## PF3D7_1359900, Uncharacterized protein in Plasmodium falciparum [A0A5K1K916]

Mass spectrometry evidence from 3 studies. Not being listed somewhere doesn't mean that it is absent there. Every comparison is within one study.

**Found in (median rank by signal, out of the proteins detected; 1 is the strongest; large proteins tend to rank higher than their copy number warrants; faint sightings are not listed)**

  gametocytes; rank 2600 of 4300 (1 study)
  cultured cells; rank 2600 of 3800 (2 studies, 2200 to 2900)
  asexual blood stage (Plasmodium falciparum with Homo sapiens); rank 3800 of 5900 (1 study)